# Schizosaccharomyces pombe nog2 (Nucleolar GTP-binding protein 2)

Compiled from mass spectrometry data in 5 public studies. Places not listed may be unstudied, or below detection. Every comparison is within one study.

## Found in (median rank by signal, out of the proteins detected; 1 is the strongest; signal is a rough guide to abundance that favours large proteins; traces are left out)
  cultured cells	#780 of 2400 (3 studies, 750 to 1300)

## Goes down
  phosphate-free medium for 4 h vs before starvation [Schizosaccharomyces pombe whole-cell lysates]: 2.1-fold
  phosphate-free medium for 8 h vs before starvation [Schizosaccharomyces pombe whole-cell lysates]: 3.9-fold
  phosphate-free medium for 12 h vs before starvation [Schizosaccharomyces pombe whole-cell lysates]: 3.2-fold
  phosphate-free medium for 24 h vs before starvation [Schizosaccharomyces pombe whole-cell lysates]: 3.1-fold
  phosphate starvation for 12 h vs phosphate-replete medium [culture medium of Schizosaccharomyces pombe cells grown in defined synthetic medium for 12 h]: 1.7-fold (n=3)